Title: Cystathionine gamma-lyase (cys-16) in Neurospora crassa

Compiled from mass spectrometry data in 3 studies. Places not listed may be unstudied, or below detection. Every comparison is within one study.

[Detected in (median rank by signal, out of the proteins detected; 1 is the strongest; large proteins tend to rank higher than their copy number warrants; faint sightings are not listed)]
cultured cells	#850 of 3200 (2 studies, 510 to 1200)
conidia	#1700 of 3600 (1 study)
mycelium	#1800 of 3600 (1 study)